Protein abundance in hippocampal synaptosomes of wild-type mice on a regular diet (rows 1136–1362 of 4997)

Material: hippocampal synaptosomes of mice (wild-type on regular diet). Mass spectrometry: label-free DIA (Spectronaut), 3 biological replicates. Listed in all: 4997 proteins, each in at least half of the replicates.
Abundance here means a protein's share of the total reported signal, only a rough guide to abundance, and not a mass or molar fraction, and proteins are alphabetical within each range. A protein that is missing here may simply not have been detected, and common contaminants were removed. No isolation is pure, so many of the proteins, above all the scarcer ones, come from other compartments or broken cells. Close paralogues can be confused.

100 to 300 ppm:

| gene | protein name | annotated in |
| --- | --- | --- |
| Ablim1 | Actin-binding LIM protein 1 | cytoplasm and cytoskeleton |
| Adcy9 | Adenylate cyclase type 9 | cell membrane |
| Cacna2d2 | Voltage-dependent calcium channel subunit alpha-2/delta-2 | membrane |
| Capn2 | Calpain-2 catalytic subunit | cytoplasm and cell membrane |
| Cct4 | T-complex protein 1 subunit delta | cytoplasm and melanosome |
| Csnk1a1 | Casein kinase I isoform alpha | cytoplasm and cytoskeleton |
| Fam81a | Protein FAM81A | postsynaptic density and cytoplasm |
| Gabrg2 | Gamma-aminobutyric acid receptor subunit gamma-2 | postsynaptic cell membrane and cell membrane |
| Grin2a | Glutamate receptor ionotropic, NMDA 2A | cell projection and dendritic spine |
| Mblac2 | Acyl-coenzyme A thioesterase MBLAC2 | endoplasmic reticulum and cell membrane |
| Nceh1 | Neutral cholesterol ester hydrolase 1 | cell membrane and microsome |
| Pfkl | ATP-dependent 6-phosphofructokinase, liver type | cytoplasm |
| Pgrmc2 | Membrane-associated progesterone receptor component 2 | membrane and nucleus |
| Ptpn11 | Tyrosine-protein phosphatase non-receptor type 11 | cytoplasm |
| Rpl7a | Large ribosomal subunit protein eL8 | cytoplasm |
| Slc25a13 | Electrogenic aspartate/glutamate antiporter SLC25A13, mitochondrial | mitochondrion |
| Slc30a1 | Proton-coupled zinc antiporter SLC30A1 | cell membrane and basolateral cell membrane |
| Slc38a3 | Sodium-coupled neutral amino acid transporter 3 | cell membrane and basolateral cell membrane |
| Trim3 | Tripartite motif-containing protein 3 | cytoplasm and early endosome |

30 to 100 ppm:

| gene | description | annotated in |
| --- | --- | --- |
| Abca7 | ATP-binding cassette sub-family A member 7 | cell membrane and Golgi |
| Abhd12 | Lysophosphatidylserine lipase ABHD12 | endoplasmic reticulum and mitochondrion |
| Acad9 | Complex I assembly factor ACAD9, mitochondrial | mitochondrion |
| Actn2 | Alpha-actinin-2 | cytoplasm and myofibril |
| Actr1a | Alpha-centractin | cytoplasm and cytoskeleton |
| Adcy5 | Adenylate cyclase type 5 | cell membrane and cell projection |
| Adgrb2 | Adhesion G protein-coupled receptor B2 | cell membrane and secreted |
| Adgrb3 | Adhesion G protein-coupled receptor B3 | cell membrane |
| Adgrl3 | Adhesion G protein-coupled receptor L3 | cell membrane and postsynaptic cell membrane |
| Adh5 | Alcohol dehydrogenase class-3 | cytoplasm |
| Ado | 2-aminoethanethiol dioxygenase |  |
| Agfg1 | Arf-GAP domain and FG repeat-containing protein 1 | nucleus and cytoplasmic vesicle |
| Agpat1 | 1-acyl-sn-glycerol-3-phosphate acyltransferase alpha | endoplasmic reticulum |
| Aifm1 | Apoptosis-inducing factor 1, mitochondrial | mitochondrion and cytoplasm |
| Aldh4a1 | Delta-1-pyrroline-5-carboxylate dehydrogenase, mitochondrial | mitochondrion |
| Aldh7a1 | Alpha-aminoadipic semialdehyde dehydrogenase | cytoplasm and cytosol |
| Ampd2 | AMP deaminase 2 |  |
| Arhgap44 | Rho GTPase-activating protein 44 | cell projection and dendritic spine |
| Arvcf | Splicing regulator ARVCF | cell junction and adherens junction |
| Atcay | Caytaxin | cell projection and axon |
| Atic | Bifunctional purine biosynthesis protein ATIC | cytoplasm and cytosol |
| Atox1 | Copper transport protein ATOX1 |  |
| Cacna1a | Voltage-dependent P/Q-type calcium channel subunit alpha-1A | cell membrane |
| Cacna2d3 | Voltage-dependent calcium channel subunit alpha-2/delta-3 | membrane |
| Cat | Catalase | peroxisome |
| Cds2 | Phosphatidate cytidylyltransferase 2 | endoplasmic reticulum |
| Cdv3 | Protein CDV3 | cytoplasm |
| Cep170b | Centrosomal protein of 170 kDa protein B | cytoplasm and cytoskeleton |
| Chchd2 | Coiled-coil-helix-coiled-coil-helix domain-containing protein 2 | nucleus and mitochondrion |
| Clip2 | CAP-Gly domain-containing linker protein 2 | cytoplasm and cytoskeleton |
| Cmc1 | COX assembly mitochondrial protein homolog | mitochondrion |
| Comtd1 | Catechol O-methyltransferase domain-containing protein 1 | membrane |
| Cops4 | COP9 signalosome complex subunit 4 | cytoplasm and nucleus |
| Cops5 | COP9 signalosome complex subunit 5 | cytoplasm and cytosol |
| Coq9 | Ubiquinone biosynthesis protein COQ9, mitochondrial | mitochondrion |
| Coro2a | Coronin-2A |  |
| Csnk2a2 | Casein kinase II subunit alpha' | nucleus and cytoplasm |
| Cst3 | Cystatin-C | secreted |
| Ctnnd1 | Catenin delta-1 | cell junction and adherens junction |
| Ctsb | Cathepsin B | lysosome and melanosome |
| Cttnbp2 | Cortactin-binding protein 2 | cytoplasm and cell cortex |
| Cyb5r1 | NADH-cytochrome b5 reductase 1 | membrane |
| Dbnl | Drebrin-like protein | cytoplasm and cytoskeleton |
| Dbt | Lipoamide acyltransferase component of branched-chain alpha-keto acid dehydrogenase complex, mitochondrial | mitochondrion |
| Dctn4 | Dynactin subunit 4 | cytoplasm and cytoskeleton |
| Dcun1d1 | DCN1-like protein 1 | nucleus and cytoplasm |
| Dcx | Neuronal migration protein doublecortin | cytoplasm and cell projection |
| Ddb1 | DNA damage-binding protein 1 | cytoplasm and nucleus |
| Dgkb | Diacylglycerol kinase beta | postsynaptic cell membrane and cell membrane |
| Dnaja1 | DnaJ homolog subfamily A member 1 | membrane and cytoplasm |
| Dock3 | Dedicator of cytokinesis protein 3 | cytoplasm |
| Dync1li2 | Cytoplasmic dynein 1 light intermediate chain 2 | cytoplasm and cytoskeleton |
| Eef1d | Elongation factor 1-delta | nucleus |
| Eif5a | Eukaryotic translation initiation factor 5A-1 | cytoplasm and nucleus |
| Elmo2 | Engulfment and cell motility protein 2 | cytoplasm and cytosol |
| Eml1 | Echinoderm microtubule-associated protein-like 1 | cytoplasm and perinuclear region |
| Epha4 | Ephrin type-A receptor 4 | cell membrane and cell projection |
| Epn1 | Epsin-1 | cytoplasm and cell membrane |
| Faim2 | Protein lifeguard 2 | cell membrane and membrane raft |
| Fam171a2 | Protein FAM171A2 | membrane |
| Gabarapl2 | Gamma-aminobutyric acid receptor-associated protein-like 2 | cytoplasmic vesicle and autophagosome |
| Gabrb1 | Gamma-aminobutyric acid receptor subunit beta-1 | postsynaptic cell membrane and cell membrane |
| Gak | Cyclin-G-associated kinase | cytoplasm and perinuclear region |
| GOLGA7B | Golgin subfamily A member 7B | cell membrane and Golgi |
| Gpr162 | Probable G-protein coupled receptor 162 | cell membrane |
| Gpx1 | Glutathione peroxidase 1 | cytoplasm and mitochondrion |
| Grm7 | Metabotropic glutamate receptor 7 | cell membrane |
| Gsk3a | Glycogen synthase kinase-3 alpha |  |
| Gsr | Glutathione reductase, mitochondrial | mitochondrion and cytoplasm |
| Hacd3 | Very-long-chain (3R)-3-hydroxyacyl-CoA dehydratase 3 | endoplasmic reticulum |
| Hapln4 | Hyaluronan and proteoglycan link protein 4 | secreted and extracellular space |
| Hars1 | Histidine--tRNA ligase, cytoplasmic | cytoplasm |
| Hexb | Beta-hexosaminidase subunit beta | lysosome and cytoplasmic vesicle |
| Hpcal1 | Hippocalcin-like protein 1 | membrane |
| Hsd17b8 | (3R)-3-hydroxyacyl-CoA dehydrogenase | mitochondrion |
| Igsf21 | Immunoglobulin superfamily member 21 | postsynaptic cell membrane |
| Irgq | Immunity-related GTPase family Q protein | lysosome and cytoplasmic vesicle |
| Ist1 | IST1 homolog | cytoplasmic vesicle and cytoplasm |
| Itpr1 | Inositol 1,4,5-trisphosphate-gated calcium channel ITPR1 | endoplasmic reticulum and cytoplasmic vesicle |
| Kbtbd11 | Kelch repeat and BTB domain-containing protein 11 |  |
| Kcnc3 | Voltage-gated potassium channel KCNC3 | cell membrane and presynaptic cell membrane |
| Kcnq2 | Potassium voltage-gated channel subfamily KQT member 2 | cell membrane |
| Kctd12 | BTB/POZ domain-containing protein KCTD12 | presynaptic cell membrane and postsynaptic cell membrane |
| Kiaa1549 | UPF0606 protein KIAA1549 | membrane and cell projection |
| Klc4 | Kinesin light chain 4 | cytoplasm and cytoskeleton |
| Lamtor4 | Ragulator complex protein LAMTOR4 | lysosome |
| Lnpk | Endoplasmic reticulum junction formation protein lunapark | endoplasmic reticulum |
| Lrpprc | Leucine-rich PPR motif-containing protein, mitochondrial | mitochondrion and nucleus |
| Lta4h | Leukotriene A-4 hydrolase | cytoplasm |
| Lyrm4 | LYR motif-containing protein 4 | mitochondrion and nucleus |
| Magi2 | Membrane-associated guanylate kinase, WW and PDZ domain-containing protein 2 | cytoplasm and late endosome |
| Map2k4 | Dual specificity mitogen-activated protein kinase kinase 4 | cytoplasm and nucleus |
| Mark2 | Serine/threonine-protein kinase MARK2 | cell membrane and lateral cell membrane |
| Mfn2 | Mitofusin-2 | mitochondrion |
| Mmut | Methylmalonyl-CoA mutase, mitochondrial | mitochondrion and cytoplasm |
| Mob4 | MOB-like protein phocein | cytoplasm and perinuclear region |
| Mpst | 3-mercaptopyruvate sulfurtransferase | cytoplasm and mitochondrion |
| Mtch1 | Mitochondrial carrier homolog 1 | mitochondrion |
| Mtx2 | Metaxin-2 | mitochondrion |
| Myadm | Myeloid-associated differentiation marker | membrane |
| Myh9 | Myosin-9 | cytoplasm and cytoskeleton |
| Myo6 | Unconventional myosin-VI | Golgi and nucleus |
| Nap1l4 | Nucleosome assembly protein 1-like 4 | nucleus and cytoplasm |
| Nbea | Neurobeachin | membrane and endomembrane system |
| Nckipsd | NCK-interacting protein with SH3 domain | nucleus |
| Necab2 | N-terminal EF-hand calcium-binding protein 2 | cytoplasm and cell projection |
| Nedd8 | Ubiquitin-like protein NEDD8 | nucleus |
| Nfu1 | NFU1 iron-sulfur cluster scaffold homolog, mitochondrial | mitochondrion and cytoplasm |
| Nol3 | Nucleolar protein 3 | cytoplasm and mitochondrion |
| Nrn1 | Neuritin | cell membrane and synapse |
| Nt5c | 5'(3')-deoxyribonucleotidase, cytosolic type | cytoplasm |
| Nudc | Nuclear migration protein nudC | cytoplasm and cytoskeleton |
| Nudt4 | Diphosphoinositol polyphosphate phosphohydrolase 2 | cytoplasm |
| Nwd2 | NACHT and WD repeat domain-containing protein 2 |  |
| Osbpl1a | Oxysterol-binding protein-related protein 1 | late endosome |
| P0C913 | Overexpressed in colon carcinoma 1 protein homolog |  |
| Pakap | PALM2-AKAP2 fusion protein | apical cell membrane |
| Pcbp1 | Poly(rC)-binding protein 1 | nucleus and cytoplasm |
| Pdcd6 | Programmed cell death protein 6 | endoplasmic reticulum and cytoplasmic vesicle |
| Pdcd6ip | Programmed cell death 6-interacting protein | cytoplasm and cytosol |
| Pip4k2a | Phosphatidylinositol 5-phosphate 4-kinase type-2 alpha | cell membrane and nucleus |
| Pitpnm1 | Membrane-associated phosphatidylinositol transfer protein 1 | cytoplasm and Golgi |
| Plaa | Phospholipase A-2-activating protein | nucleus and cytoplasm |
| Pls3 | Plastin-3 | cytoplasm |
| Plxnb1 | Plexin-B1 | cell membrane |
| Por | NADPH--cytochrome P450 reductase | endoplasmic reticulum |
| Preb | Guanine nucleotide-exchange factor SEC12 | endoplasmic reticulum and nucleus |
| Prkce | Protein kinase C epsilon type | cytoplasm and cytoskeleton |
| Prkcsh | Glucosidase 2 subunit beta | endoplasmic reticulum |
| Prps1 | Ribose-phosphate pyrophosphokinase 1 |  |
| Prr7 | Proline-rich protein 7 | cell membrane and postsynaptic cell membrane |
| Prxl2b | Prostamide/prostaglandin F synthase | cytoplasm and cytosol |
| Psma5 | Proteasome subunit alpha type-5 | cytoplasm and nucleus |
| Psmb1 | Proteasome subunit beta type-1 | cytoplasm and nucleus |
| Psmc1 | 26S proteasome regulatory subunit 4 | cytoplasm and nucleus |
| Ptk2 | Focal adhesion kinase 1 | cell junction and focal adhesion |
| Ptpn9 | Tyrosine-protein phosphatase non-receptor type 9 | cytoplasm |
| Rab35 | Ras-related protein Rab-35 | cell membrane and membrane |
| Rab4b | Ras-related protein Rab-4B | cell membrane and early endosome membrane |
| Rab5b | Ras-related protein Rab-5B | cell membrane and early endosome membrane |
| Rab5c | Ras-related protein Rab-5C | cell membrane and early endosome membrane |
| Rgs20 | Regulator of G-protein signaling 20 | membrane and nucleus |
| Rmdn3 | Regulator of microtubule dynamics protein 3 | mitochondrion and cytoplasm |
| Rnh1 | Ribonuclease inhibitor | cytoplasm and nucleus |
| Rpl10a | Large ribosomal subunit protein uL1 | cytoplasm |
| Rpl11 | Large ribosomal subunit protein uL5 | nucleus and nucleolus |
| Rpl18 | Large ribosomal subunit protein eL18 | cytoplasm and cytosol |
| Rpl27a | Large ribosomal subunit protein uL15 | cytoplasm |
| Rpl34 | Large ribosomal subunit protein eL34 | cytoplasm and cytosol |
| Rps13 | Small ribosomal subunit protein uS15 | cytoplasm and nucleus |
| Rps18 | Small ribosomal subunit protein uS13 | cytoplasm |
| Rps20 | Small ribosomal subunit protein uS10 | cytoplasm |
| Rps26 | Small ribosomal subunit protein eS26 | cytoplasm and cytosol |
| Rps4x | Small ribosomal subunit protein eS4 | cytoplasm and nucleus |
| Ryr2 | Ryanodine receptor 2 | sarcoplasmic reticulum membrane |
| Scai | Protein SCAI | membrane and nucleus |
| Scn1b | Sodium channel regulatory subunit beta-1 | cell membrane and perikaryon |
| Sh3bgrl | Adapter Sh3bgrl | cytoplasm and cytosol |
| Sh3bgrl3 | SH3 domain-binding glutamic acid-rich-like protein 3 | cytoplasm and cytosol |
| Shisa4 | Protein shisa-4 | membrane |
| Sirt5 | NAD-dependent protein deacylase sirtuin-5, mitochondrial | mitochondrion and cytoplasm |
| Slc12a2 | Solute carrier family 12 member 2 | basolateral cell membrane |
| Slc25a46 | Mitochondrial outer membrane protein SLC25A46 | mitochondrion |
| Slc39a10 | Zinc transporter ZIP10 | cell membrane and apical cell membrane |
| Slc7a5 | Large neutral amino acids transporter small subunit 1 | apical cell membrane and cell membrane |
| Slc7a8 | Large neutral amino acids transporter small subunit 2 | cell membrane and basolateral cell membrane |
| Smap2 | Stromal membrane-associated protein 2 | cytoplasm |
| Snta1 | Alpha-1-syntrophin | cell membrane and sarcolemma |
| Snx27 | Sorting nexin-27 | early endosome membrane and cytoplasm |
| Sorbs1 | Sorbin and SH3 domain-containing protein 1 | cell junction and adherens junction |
| Sorcs2 | VPS10 domain-containing receptor SorCS2 | cell membrane and cell projection |
| Strap | Serine-threonine kinase receptor-associated protein | cytoplasm and nucleus |
| Strn3 | Striatin-3 | cytoplasm and membrane |
| Strn4 | Striatin-4 | cytoplasm and membrane |
| Stub1 | E3 ubiquitin-protein ligase CHIP | cytoplasm and nucleus |
| Stx8 | Syntaxin-8 | membrane |
| Stxbp5 | Syntaxin-binding protein 5 | cytoplasm and cell membrane |
| Stxbp6 | Syntaxin-binding protein 6 | cytoplasm and membrane |
| Svip | Small VCP/p97-interacting protein | membrane and smooth endoplasmic reticulum membrane |
| Synj2bp | Synaptojanin-2-binding protein | mitochondrion and cytoplasm |
| Tacc2 | Transforming acidic coiled-coil-containing protein 2 | cytoplasm and nucleus |
| Taldo1 | Transaldolase | nucleus and cytoplasm |
| Tfam | Transcription factor A, mitochondrial | mitochondrion and nucleus |
| Them4 | Acyl-coenzyme A thioesterase THEM4 | cell membrane and cell projection |
| Timm13 | Mitochondrial import inner membrane translocase subunit Tim13 | mitochondrion |
| Timm22 | Mitochondrial import inner membrane translocase subunit Tim22 | mitochondrion |
| Tln1 | Talin-1 | cell projection and ruffle membrane |
| Tm9sf3 | Transmembrane 9 superfamily member 3 | membrane |
| Tmem256 | Transmembrane protein 256 | membrane |
| Tomm6 | Mitochondrial import receptor subunit TOM6 homolog | mitochondrion |
| Trap1 | Heat shock protein 75 kDa, mitochondrial | mitochondrion |
| Tsr2 | Pre-rRNA-processing protein TSR2 homolog |  |
| Tst | Thiosulfate sulfurtransferase | mitochondrion |
| Ttc7b | Tetratricopeptide repeat protein 7B | cytoplasm and cytosol |
| Txndc17 | Thioredoxin domain-containing protein 17 | cytoplasm |
| Ube2d2 | Ubiquitin-conjugating enzyme E2 D2 |  |
| Ube2k | Ubiquitin-conjugating enzyme E2 K | cytoplasm |
| Ufm1 | Ubiquitin-fold modifier 1 | nucleus and cytoplasm |
| Usp14 | Ubiquitin carboxyl-terminal hydrolase 14 | cytoplasm and cell membrane |
| Usp24 | Ubiquitin carboxyl-terminal hydrolase 24 |  |
| Vps11 | Vacuolar protein sorting-associated protein 11 homolog | late endosome membrane and lysosome |
| Vps13c | Intermembrane lipid transfer protein VPS13C | mitochondrion and lipid droplet |
| Vps4a | Vacuolar protein sorting-associated protein 4A | late endosome membrane and midbody |
| Vti1b | Vesicle transport through interaction with t-SNAREs homolog 1B | early endosome membrane and late endosome membrane |
| Wbp2 | WW domain-binding protein 2 | cytoplasm and nucleus |
| Wdr47 | WD repeat-containing protein 47 | cytoplasm and cytoskeleton |
| Wdr77 | Methylosome protein WDR77 | nucleus and cytoplasm |
| Yes1 | Tyrosine-protein kinase Yes | cell membrane and cytoplasm |